Protein content of untreated HPV-negative head and neck squamous cell carcinoma tumours in humans [1-399 of 9184]

Tumour tissue was taken from patients with previously untreated, HPV-negative stage III/IV head and neck squamous cell carcinoma before they received any study drug. These samples are the baseline of a window-of-opportunity trial of pyrimethamine, an inhibitor of dihydrofolate reductase in folate one-carbon metabolism, given before surgery. The proteins were measured in whole tumour tissue, which also contains stroma, blood and infiltrating immune cells.

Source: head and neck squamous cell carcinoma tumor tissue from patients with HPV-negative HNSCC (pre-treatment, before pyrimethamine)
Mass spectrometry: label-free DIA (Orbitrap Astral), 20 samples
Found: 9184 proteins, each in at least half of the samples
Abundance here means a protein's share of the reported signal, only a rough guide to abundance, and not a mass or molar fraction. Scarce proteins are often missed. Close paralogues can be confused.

gene name,protein name,amount (ppm),seen in
HBA1,Hemoglobin subunit alpha,48000,20/20
HBB,Hemoglobin subunit beta,48000,20/20
KRT14,"Keratin, type I cytoskeletal 14",29000,20/20
KRT6A,"Keratin, type II cytoskeletal 6A",26000,20/20
ACTB,"Actin, cytoplasmic 1",20000,20/20
ALB,Albumin,18000,20/20
KRT15,"Keratin, type I cytoskeletal 15",17000,20/20
S100A9,Protein S100-A9,16000,20/20
KRT75,"Keratin, type II cytoskeletal 75",16000,20/20
S100A8,Protein S100-A8,15000,20/20
KRT5,"Keratin, type II cytoskeletal 5",14000,20/20
PPIA,Peptidyl-prolyl cis-trans isomerase A,13000,20/20
H2BC18/H2BC9,Histone H2B type 2-F,12000,20/20
H2AX,Histone H2AX,11000,20/20
KRT17,"Keratin, type I cytoskeletal 17",10000,20/20
DEFA1,Neutrophil defensin 1,9100,20/20
KRT79,"Keratin, type II cytoskeletal 79",8600,20/20
GSTP1,Glutathione S-transferase P,6900,20/20
KRT4,"Keratin, type II cytoskeletal 4",6800,20/20
KRT16,"Keratin, type I cytoskeletal 16",6100,20/20
TF,Serotransferrin,5500,20/20
P0DOX7,Immunoglobulin kappa light chain,5300,20/20
GAPDH,Glyceraldehyde-3-phosphate dehydrogenase,5200,20/20
TXN,Thioredoxin,5200,20/20
P0DOX8,Immunoglobulin lambda-1 light chain,4900,20/20
CA1,Carbonic anhydrase 1,4800,20/20
DSP,Desmoplakin,4600,20/20
P0DOX5,Immunoglobulin gamma-1 heavy chain,4500,20/20
YWHAZ,14-3-3 protein zeta/delta,4500,20/20
EEF1A2,Elongation factor 1-alpha 2,4300,20/20
S100A11,Protein S100-A11,4100,20/20
FABP5,Fatty acid-binding protein 5,4100,20/20
KRT6B,"Keratin, type II cytoskeletal 6B",4100,20/20
SPRR1B,Cornifin-B,4000,20/20
HSPB1,Heat shock protein beta-1,3800,20/20
SFN,14-3-3 protein sigma,3800,20/20
VIM,Vimentin,3700,20/20
ANXA5,Annexin A5,3300,20/20
ANXA2,Annexin A2,3100,20/20
B2M,Beta-2-microglobulin,3100,20/20
KRT3,"Keratin, type II cytoskeletal 3",2900,20/20
IGLC3,Immunoglobulin lambda constant 3,2900,20/20
EEF1A1,Elongation factor 1-alpha 1,2900,20/20
ENO1,Alpha-enolase,2800,20/20
COL1A1,Collagen alpha-1(I) chain,2700,20/20
KRT19,"Keratin, type I cytoskeletal 19",2700,20/20
PKM,Pyruvate kinase PKM,2700,20/20
FGG,Fibrinogen gamma chain,2600,20/20
H1-2,Histone H1.2,2600,20/20
S100A6,Protein S100-A6,2600,20/20
H4C1,Histone H4,2500,20/20
ANXA1,Annexin A1,2500,20/20
PFN1,Profilin-1,2500,20/20
CSTB,Cystatin-B,2500,20/20
S100A2,Protein S100-A2,2400,20/20
LGALS7,Galectin-7,2400,20/20
TPI1,Triosephosphate isomerase,2300,20/20
LDHA,L-lactate dehydrogenase A chain,2200,20/20
GSN,Gelsolin,2200,20/20
KRT6C,"Keratin, type II cytoskeletal 6C",2200,20/20
SERPINA1,Alpha-1-antitrypsin,2200,20/20
NEFM,Neurofilament medium polypeptide,2100,20/20
CFL1,Cofilin-1,2100,20/20
FGB,Fibrinogen beta chain,2000,20/20
IGHG2,Immunoglobulin heavy constant gamma 2,2000,20/20
LGALS1,Galectin-1,2000,20/20
HNRNPA2B1,Heterogeneous nuclear ribonucleoproteins A2/B1,1900,20/20
TUBB3,Tubulin beta-3 chain,1800,20/20
HSPA2,Heat shock-related 70 kDa protein 2,1800,20/20
TUBA1C,Tubulin alpha-1C chain,1800,20/20
S100A7A,Protein S100-A7A,1800,20/20
PSMA1,Proteasome subunit alpha type-1,1800,20/20
HSPA6,Heat shock 70 kDa protein 6,1800,20/20
ACTA1,"Actin, alpha skeletal muscle",1700,20/20
FGA,Fibrinogen alpha chain,1700,20/20
YWHAB,14-3-3 protein beta/alpha,1700,20/20
ALDOA,Fructose-bisphosphate aldolase A,1700,20/20
IGFBP3,Insulin-like growth factor-binding protein 3,1700,20/20
MYL6B,Myosin light chain 6B,1700,20/20
APOA1,Apolipoprotein A-I,1700,20/20
NPM1,Nucleophosmin,1600,20/20
TUBB2A,Tubulin beta-2A chain,1600,20/20
LYZ,Lysozyme C,1600,20/20
HSP90AB1,Heat shock protein HSP 90-beta,1600,20/20
COL1A2,Collagen alpha-2(I) chain,1500,20/20
IGHA1,Immunoglobulin heavy constant alpha 1,1500,20/20
CTSD,Cathepsin D,1500,20/20
PRDX2,Peroxiredoxin-2,1500,20/20
LTF,Lactotransferrin,1400,20/20
CLIC1,Chloride intracellular channel protein 1,1400,20/20
AHNAK,Neuroblast differentiation-associated protein AHNAK,1400,20/20
SOD1,Superoxide dismutase [Cu-Zn],1400,20/20
KRT1,"Keratin, type II cytoskeletal 1",1300,20/20
PGK1,Phosphoglycerate kinase 1,1300,20/20
CALML3,Calmodulin-like protein 3,1300,20/20
HSPA8,Heat shock cognate 71 kDa protein,1300,20/20
LMNA,Prelamin-A/C,1200,20/20
HSP90B1,Endoplasmin,1200,20/20
PAICS,Bifunctional phosphoribosylaminoimidazole carboxylase/phosphoribosylaminoimidazole succinocarboxamide synthetase,1200,20/20
CA2,Carbonic anhydrase 2,1200,20/20
TAGLN2,Transgelin-2,1200,20/20
MIF,Macrophage migration inhibitory factor,1200,20/20
HMGB1,High mobility group protein B1,1200,20/20
UBA52,Ubiquitin-ribosomal protein eL40 fusion protein,1100,20/20
FN1,Fibronectin,1100,20/20
FASN,Fatty acid synthase,1100,20/20
KRT77,"Keratin, type II cytoskeletal 1b",1100,20/20
SPRR2F,Small proline-rich protein 2F,1100,20/20
ACTN4,Alpha-actinin-4,1100,20/20
MYH9,Myosin-9,1100,20/20
TUBB,Tubulin beta chain,1100,20/20
H1-5,Histone H1.5,1100,20/20
FLNA,Filamin-A,1000,20/20
EEF2,Elongation factor 2,1000,20/20
KRT13,"Keratin, type I cytoskeletal 13",1000,20/20
S100A12,Protein S100-A12,1000,20/20
SPRR3,Small proline-rich protein 3,1000,20/20
PRDX1,Peroxiredoxin-1,990,20/20
TUBA4B,Tubulin-like protein alpha-4B,970,20/20
FUBP3,Far upstream element-binding protein 3,970,20/20
HNRNPA1,Heterogeneous nuclear ribonucleoprotein A1,970,20/20
KRT2,"Keratin, type II cytoskeletal 2 epidermal",960,20/20
TPM2,Tropomyosin beta chain,960,20/20
MYH10,Myosin-10,930,20/20
NME2,Nucleoside diphosphate kinase B,920,20/20
ATP13A1,Endoplasmic reticulum transmembrane helix translocase,890,20/20
MYL6,Myosin light polypeptide 6,890,20/20
PGAM1,Phosphoglycerate mutase 1,880,20/20
RPLP2,Large ribosomal subunit protein P2,880,20/20
KRT10,"Keratin, type I cytoskeletal 10",880,20/20
HSP90AA1,Heat shock protein HSP 90-alpha,870,20/20
LAMB3,Laminin subunit beta-3,870,20/20
SPTAN1,"Spectrin alpha chain, non-erythrocytic 1",870,20/20
SRP72,Signal recognition particle subunit SRP72,860,20/20
CALR,Calreticulin,850,20/20
HSPA5,Endoplasmic reticulum chaperone BiP,840,20/20
MSN,Moesin,830,20/20
SEC16A,Protein transport protein Sec16A,830,20/20
P4HB,Protein disulfide-isomerase,810,20/20
EIF5A,Eukaryotic translation initiation factor 5A-1,800,20/20
RAN,GTP-binding nuclear protein Ran,800,20/20
RDX,Radixin,780,20/20
S100A7,Protein S100-A7,780,20/20
UBA1,Ubiquitin-like modifier-activating enzyme 1,780,20/20
PRDX4,Peroxiredoxin-4,770,20/20
ORM1,Alpha-1-acid glycoprotein 1,770,20/20
CFL2,Cofilin-2,760,20/20
MT2A,Metallothionein-2,760,20/20
ARFGEF1,Brefeldin A-inhibited guanine nucleotide-exchange protein 1,750,20/20
COL3A1,Collagen alpha-1(III) chain,750,20/20
SH3BGRL3,SH3 domain-binding glutamic acid-rich-like protein 3,750,20/20
HNRNPA3,Heterogeneous nuclear ribonucleoprotein A3,740,20/20
SLC25A6,ADP/ATP translocase 3,740,20/20
RANBP2,E3 SUMO-protein ligase RanBP2,740,20/20
LDHB,L-lactate dehydrogenase B chain,730,20/20
SERPINB5,Serpin B5,730,20/20
TAGLN3,Transgelin-3,720,20/20
JUP,Junction plakoglobin,700,20/20
SERPINH1,Serpin H1,690,20/20
S100A4,Protein S100-A4,690,20/20
FKBP4,Peptidyl-prolyl cis-trans isomerase FKBP4,680,20/20
HNRNPC,Heterogeneous nuclear ribonucleoproteins C1/C2,680,20/20
PDIA3,Protein disulfide-isomerase A3,680,20/20
LUM,Lumican,640,20/20
HLA-A,"HLA class I histocompatibility antigen, A alpha chain",640,20/20
WARS1,"Tryptophan--tRNA ligase, cytoplasmic",640,20/20
SOD2,"Superoxide dismutase [Mn], mitochondrial",630,20/20
CAP1,Adenylyl cyclase-associated protein 1,620,20/20
PSMA4,Proteasome subunit alpha type-4,620,20/20
COL6A3,Collagen alpha-3(VI) chain,620,20/20
FLNB,Filamin-B,610,20/20
S100A10,Protein S100-A10,610,20/20
TKT,Transketolase,610,20/20
IGHG3,Immunoglobulin heavy constant gamma 3,600,20/20
PKP1,Plakophilin-1,600,20/20
CAT,Catalase,600,20/20
ENO3,Beta-enolase,590,20/20
ATP5F1A,"ATP synthase F(1) complex subunit alpha, mitochondrial",590,20/20
SPRR2D,Small proline-rich protein 2D,580,20/20
AP2A1,AP-2 complex subunit alpha-1,580,20/20
APOA2,Apolipoprotein A-II,570,20/20
HSPD1,"60 kDa heat shock protein, mitochondrial",570,20/20
NDRG1,Protein NDRG1,570,20/20
ATP5F1B,"ATP synthase F(1) complex subunit beta, mitochondrial",570,20/20
ITGB2,Integrin beta-2,570,20/20
PPIB,Peptidyl-prolyl cis-trans isomerase B,560,20/20
TUBB4A,Tubulin beta-4A chain,560,20/20
COL6A1,Collagen alpha-1(VI) chain,560,20/20
TPM4,Tropomyosin alpha-4 chain,560,20/20
ACTN1,Alpha-actinin-1,550,20/20
HLA-C,"HLA class I histocompatibility antigen, C alpha chain",550,20/20
MYH11,Myosin-11,540,20/20
HP,Haptoglobin,540,20/20
YWHAE,14-3-3 protein epsilon,540,20/20
HK1,Hexokinase-1,530,20/20
COPB1,Coatomer subunit beta,530,20/20
LARP1,La-related protein 1,530,20/20
H3-3A,Histone H3.3,530,20/20
PLEC,Plectin,530,20/20
EEF1G,Elongation factor 1-gamma,530,20/20
RPL35A,Large ribosomal subunit protein eL33,520,20/20
DCN,Decorin,520,20/20
EIF4A1,Eukaryotic initiation factor 4A-I,520,20/20
UBE2I,SUMO-conjugating enzyme UBC9,520,20/20
PSAP,Prosaposin,520,20/20
SPRR2A,Small proline-rich protein 2A,520,20/20
MYL9,Myosin regulatory light polypeptide 9,520,20/20
HPX,Hemopexin,510,20/20
RPS20,Small ribosomal subunit protein uS10,510,20/20
GAPDHS,"Glyceraldehyde-3-phosphate dehydrogenase, testis-specific",510,16/20
H2AZ1,Histone H2A.Z,500,20/20
UNC45A,Protein unc-45 homolog A,500,20/20
BLVRB,Flavin reductase (NADPH),500,20/20
RPL23A,Large ribosomal subunit protein uL23,500,20/20
HNRNPK,Heterogeneous nuclear ribonucleoprotein K,500,20/20
PCBP2,Poly(rC)-binding protein 2,500,20/20
MDH2,"Malate dehydrogenase, mitochondrial",490,20/20
GPI,Glucose-6-phosphate isomerase,490,20/20
IGKC,Immunoglobulin kappa constant,490,20/20
S100A16,Protein S100-A16,490,20/20
RPLP0,Large ribosomal subunit protein uL10,490,20/20
FSCN1,Fascin,490,20/20
ABCB6,ATP-binding cassette sub-family B member 6,490,20/20
DYNC1H1,Cytoplasmic dynein 1 heavy chain 1,490,20/20
EEF1D,Elongation factor 1-delta,490,20/20
RAB10,Ras-related protein Rab-10,490,20/20
RUSF1,RUS family member 1,490,20/20
TYMP,Thymidine phosphorylase,480,20/20
EIF4A2,Eukaryotic initiation factor 4A-II,480,20/20
IVL,Involucrin,480,20/20
CTSB,Cathepsin B,480,20/20
RPS3A,Small ribosomal subunit protein eS1,480,20/20
BAG3,BAG family molecular chaperone regulator 3,470,20/20
HNRNPF,Heterogeneous nuclear ribonucleoprotein F,470,20/20
LRPPRC,"Leucine-rich PPR motif-containing protein, mitochondrial",460,20/20
H2AC21,Histone H2A type 2-B,460,20/20
RAB33B,Ras-related protein Rab-33B,450,20/20
BCAP31,B-cell receptor-associated protein 31,450,20/20
RPL12,Large ribosomal subunit protein uL11,450,20/20
DYNLL1,"Dynein light chain 1, cytoplasmic",450,20/20
CC2D1A,Coiled-coil and C2 domain-containing protein 1A,440,20/20
RPL23,Large ribosomal subunit protein uL14,440,20/20
RPS5,Small ribosomal subunit protein uS7,440,20/20
CSRP1,Cysteine and glycine-rich protein 1,440,20/20
CTSG,Cathepsin G,440,20/20
SEH1L,Nucleoporin SEH1,430,20/20
PEBP1,Phosphatidylethanolamine-binding protein 1,430,20/20
RPS12,Small ribosomal subunit protein eS12,430,20/20
HSPA1A,Heat shock 70 kDa protein 1A,420,20/20
RPL11,Large ribosomal subunit protein uL5,420,20/20
CANX,Calnexin,420,20/20
COL6A2,Collagen alpha-2(VI) chain,420,20/20
MYL12B,Myosin regulatory light chain 12B,420,20/20
BGN,Biglycan,420,20/20
MRPL22,Large ribosomal subunit protein uL22m,420,20/20
LGALS3,Galectin-3,420,20/20
RPL3,Large ribosomal subunit protein uL3,420,20/20
SLC25A3,Solute carrier family 25 member 3,410,20/20
HNRNPM,Heterogeneous nuclear ribonucleoprotein M,410,20/20
FKBP1A,Peptidyl-prolyl cis-trans isomerase FKBP1A,410,20/20
TPT1,Translationally-controlled tumor protein,410,20/20
VDAC1,Non-selective voltage-gated ion channel VDAC1,410,20/20
PCBP1,Poly(rC)-binding protein 1,410,20/20
YWHAG,14-3-3 protein gamma,400,20/20
AP3B1,AP-3 complex subunit beta-1,400,20/20
HNRNPU,Heterogeneous nuclear ribonucleoprotein U,400,20/20
SBSN,Suprabasin,400,20/20
RPS25,Small ribosomal subunit protein eS25,400,20/20
HSPE1,"10 kDa heat shock protein, mitochondrial",400,20/20
LCP1,Plastin-2,400,20/20
RPS19,Small ribosomal subunit protein eS19,400,20/20
YWHAQ,14-3-3 protein theta,400,20/20
KDM3B,Lysine-specific demethylase 3B,400,20/20
IGHG4,Immunoglobulin heavy constant gamma 4,400,20/20
HSPA1L,Heat shock 70 kDa protein 1-like,390,20/20
C3,Complement C3,390,20/20
PRTN3,Myeloblastin,390,20/20
PLS3,Plastin-3,390,20/20
RPL5,Large ribosomal subunit protein uL18,390,20/20
RPS2,Small ribosomal subunit protein uS5,390,20/20
DBI,Acyl-CoA-binding protein,390,20/20
HNRNPD,Heterogeneous nuclear ribonucleoprotein D0,390,20/20
CALM1,Calmodulin-1,390,20/20
RPL7A,Large ribosomal subunit protein eL8,390,20/20
RPS3,Small ribosomal subunit protein uS3,390,20/20
COX5B,"Cytochrome c oxidase subunit 5B, mitochondrial",380,20/20
EML4,Echinoderm microtubule-associated protein-like 4,380,20/20
SERPINB4,Serpin B4,380,20/20
ARF1,ADP-ribosylation factor 1,380,20/20
TNC,Tenascin,380,20/20
CAPG,Macrophage-capping protein,380,20/20
CALD1,Caldesmon,380,20/20
TPM3,Tropomyosin alpha-3 chain,380,20/20
ANXA4,Annexin A4,380,20/20
LY6D,Lymphocyte antigen 6D,380,20/20
UBR4,E3 ubiquitin-protein ligase UBR4,380,20/20
RPL10A,Large ribosomal subunit protein uL1,370,20/20
SNRNP200,U5 small nuclear ribonucleoprotein 200 kDa helicase,370,20/20
CDC42,Cell division control protein 42 homolog,370,20/20
RAB1B,Ras-related protein Rab-1B,370,20/20
RPS14,Small ribosomal subunit protein uS11,370,20/20
S100A14,Protein S100-A14,370,20/20
MARCKS,Myristoylated alanine-rich C-kinase substrate,370,20/20
HSP90AB4P,Putative heat shock protein HSP 90-beta 4,370,20/20
CLTC,Clathrin heavy chain 1,360,20/20
PRDX5,"Peroxiredoxin-5, mitochondrial",360,20/20
PSME1,Proteasome activator complex subunit 1,360,20/20
RPS9,Small ribosomal subunit protein uS4,360,20/20
PDIA6,Protein disulfide-isomerase A6,360,20/20
NCL,Nucleolin,360,20/20
COX4I1,"Cytochrome c oxidase subunit 4 isoform 1, mitochondrial",360,20/20
CORO1A,Coronin-1A,360,20/20
H3-7,Histone H3-7,360,20/20
RPS6,Small ribosomal subunit protein eS6,360,20/20
CPNE3,Copine-3,360,20/20
GARS1,Glycine--tRNA ligase,350,20/20
ARPC3,Actin-related protein 2/3 complex subunit 3,350,20/20
HMGB2,High mobility group protein B2,350,20/20
NSMCE2,E3 SUMO-protein ligase NSE2,350,19/20
RTN4,Reticulon-4,350,20/20
STAT1,Signal transducer and activator of transcription 1-alpha/beta,350,20/20
CAPZA2,F-actin-capping protein subunit alpha-2,350,20/20
PYGL,"Glycogen phosphorylase, liver form",350,20/20
SVIL,Supervillin,350,20/20
PDIA4,Protein disulfide-isomerase A4,350,20/20
SRP54,Signal recognition particle subunit SRP54,350,20/20
VPS4A,Vacuolar protein sorting-associated protein 4A,340,20/20
VCP,Transitional endoplasmic reticulum ATPase,340,20/20
GSTO1,Glutathione S-transferase omega-1,340,20/20
EFTUD2,116 kDa U5 small nuclear ribonucleoprotein component,340,20/20
DHX9,ATP-dependent RNA helicase A,340,20/20
ARHGDIA,Rho GDP-dissociation inhibitor 1,340,20/20
HNRNPH1,Heterogeneous nuclear ribonucleoprotein H,340,20/20
LRRC15,Leucine-rich repeat-containing protein 15,340,20/20
RPSA,Small ribosomal subunit protein uS2,340,20/20
CSTA,Cystatin-A,330,20/20
SAE1,SUMO-activating enzyme subunit 1,330,20/20
IFI30,Gamma-interferon-inducible lysosomal thiol reductase,330,20/20
RPS4X,"Small ribosomal subunit protein eS4, X isoform",330,20/20
PRDX6,Peroxiredoxin-6,330,20/20
RPL6,Large ribosomal subunit protein eL6,330,20/20
TUBA4A,Tubulin alpha-4A chain,330,20/20
SUMO2,Small ubiquitin-related modifier 2,330,20/20
CCT5,T-complex protein 1 subunit epsilon,330,20/20
CYCS,Cytochrome c,330,20/20
RPS18,Small ribosomal subunit protein uS13,330,20/20
SERPINC1,Antithrombin-III,330,20/20
SERPINB3,Serpin B3,330,20/20
HLA-B,"HLA class I histocompatibility antigen, B alpha chain",320,20/20
CSE1L,Exportin-2,320,20/20
APCS,Serum amyloid P-component,320,20/20
RPL22,Large ribosomal subunit protein eL22,320,20/20
VDAC2,Non-selective voltage-gated ion channel VDAC2,320,20/20
RNH1,Ribonuclease inhibitor,320,20/20
RACK1,Small ribosomal subunit protein RACK1,320,20/20
RPS28,Small ribosomal subunit protein eS28,320,20/20
OGDH,2-oxoglutarate dehydrogenase complex component E1,320,20/20
LAMC1,Laminin subunit gamma-1,320,20/20
RPS7,Small ribosomal subunit protein eS7,320,20/20
HNRNPUL2,Heterogeneous nuclear ribonucleoprotein U-like protein 2,320,20/20
PTPN6,Tyrosine-protein phosphatase non-receptor type 6,320,20/20
FCER1G,High affinity immunoglobulin epsilon receptor subunit gamma,320,20/20
TALDO1,Transaldolase,320,20/20
RPS15A,Small ribosomal subunit protein uS8,320,20/20
GDI2,Rab GDP dissociation inhibitor beta,310,20/20
ARCN1,Coatomer subunit delta,310,20/20
SYNCRIP,Heterogeneous nuclear ribonucleoprotein Q,310,20/20
HLA-DRA,"HLA class II histocompatibility antigen, DR alpha chain",310,20/20
HNRNPL,Heterogeneous nuclear ribonucleoprotein L,310,20/20
SND1,Staphylococcal nuclease domain-containing protein 1,310,20/20
RPS27L,Ribosomal protein eS27-like,310,20/20
LASP1,LIM and SH3 domain protein 1,310,20/20
SERBP1,SERPINE1 mRNA-binding protein 1,310,20/20
SFPQ,"Splicing factor, proline- and glutamine-rich",310,20/20
ARFGAP1,ADP-ribosylation factor GTPase-activating protein 1,310,20/20
AHCY,Adenosylhomocysteinase,310,20/20
PTBP1,Polypyrimidine tract-binding protein 1,310,20/20
PTGES3,Prostaglandin E synthase 3,310,20/20
RPS13,Small ribosomal subunit protein uS15,310,20/20
SRSF2,Serine/arginine-rich splicing factor 2,300,20/20
CD109,CD109 antigen,300,20/20
GANAB,Neutral alpha-glucosidase AB,300,20/20
RPL30,Large ribosomal subunit protein eL30,300,20/20
RPS11,Small ribosomal subunit protein uS17,300,20/20
TUFM,"Elongation factor Tu, mitochondrial",300,20/20
RPN1,Dolichyl-diphosphooligosaccharide--protein glycosyltransferase subunit 1,300,20/20
EPHB3,Ephrin type-B receptor 3,300,20/20
RPL14,Large ribosomal subunit protein eL14,300,20/20
A2M,Alpha-2-macroglobulin,300,20/20
DNAJA1,DnaJ homolog subfamily A member 1,300,20/20
TMED10,Transmembrane emp24 domain-containing protein 10,300,20/20
SRRM2,Serine/arginine repetitive matrix protein 2,300,20/20
MX1,Interferon-induced GTP-binding protein Mx1,290,20/20
ARPC1A,Actin-related protein 2/3 complex subunit 1A,290,20/20
TGFBI,Transforming growth factor-beta-induced protein ig-h3,290,20/20
RPL7,Large ribosomal subunit protein uL30,290,20/20
TXNDC5,Thioredoxin domain-containing protein 5,290,20/20
SLC2A1,"Solute carrier family 2, facilitated glucose transporter member 1",290,20/20
TUBB1,Tubulin beta-1 chain,290,20/20

The most abundant proteins include the stratified-epithelium keratins KRT5, KRT14, KRT6A, KRT16 and KRT17, along with cornifin-B (SPRR1B) and 14-3-3 sigma, as expected for squamous carcinoma. Blood and immune proteins also rank high: haemoglobin, albumin, transferrin, fibrinogen, immunoglobulins, and the neutrophil proteins S100A8, S100A9 and defensin 1. These reflect blood and inflammatory cells within the biopsies.